Ptpn21 – Tyrosine-protein phosphatase non-receptor type 21 in Rattus norvegicus

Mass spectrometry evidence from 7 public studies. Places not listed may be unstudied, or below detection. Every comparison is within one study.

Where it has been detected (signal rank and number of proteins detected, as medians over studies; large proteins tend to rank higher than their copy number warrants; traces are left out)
cultured neuronal cells [no. 3300 of 6300 (1 study)]
left atrium [no. 3600 of 5600 (1 study)]
glomerulus [no. 4000 of 6200 (1 study)]
heart [no. 4300 of 6700 (1 study)]
primitive heart tube [no. 5000 of 7100 (1 study)]

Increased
3 days of differentiation vs undifferentiated myoblasts — membrane-enriched fraction of rat L6 myoblast cell line differentiated into myotubes — 1.6x (n=3)
7-day myotubes vs undifferentiated myoblasts — membrane-enriched fraction of rat L6 myoblast cell line differentiated into myotubes — 1.7x (n=3)

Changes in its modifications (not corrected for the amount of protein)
S374 phosphorylation (Q62728): DNP vs untreated — differentiated rat L6 myotubes — 1.9x higher (n=4)
S374 phosphorylation (Q62728): aripiprazole vs untreated — differentiated rat L6 myotubes — 1.5x higher (n=4)
S374 phosphorylation (Q62728): hyperosmotic stress vs untreated — differentiated rat L6 myotubes — 3.3x lower (n=3)
S377 phosphorylation (Q62728): aripiprazole vs untreated — differentiated rat L6 myotubes — 1.5x higher (n=4)
S377 phosphorylation (Q62728): hyperosmotic stress vs untreated — differentiated rat L6 myotubes — 2.9x lower (n=3)
S577 phosphorylation (Q62728): hyperosmotic stress vs untreated — differentiated rat L6 myotubes — 2.4x lower (n=3)
S588 phosphorylation (Q62728): TPA vs untreated — differentiated rat L6 myotubes — 7.5x lower (n=3)
S590 phosphorylation (Q62728): hyperosmotic stress vs untreated — differentiated rat L6 myotubes — 3.7x lower (n=3)
S616 phosphorylation (Q62728): DNP vs untreated — differentiated rat L6 myotubes — 2.1x higher (n=4)
S670 phosphorylation (Q62728): thapsigargin vs untreated — differentiated rat L6 myotubes — 2.1x higher (n=4)
S676 phosphorylation (Q62728): hyperosmotic stress vs untreated — differentiated rat L6 myotubes — 3.4x lower (n=3)
S679 phosphorylation (Q62728): hyperosmotic stress vs untreated — differentiated rat L6 myotubes — 3.6x lower (n=3)
T578 phosphorylation (Q62728): DNP vs untreated — differentiated rat L6 myotubes — 3.8x lower (n=4)
T578 phosphorylation (Q62728): aripiprazole vs untreated — differentiated rat L6 myotubes — 1.9x lower (n=4)
T578 phosphorylation (Q62728): hyperosmotic stress vs untreated — differentiated rat L6 myotubes — 2.6x lower (n=3)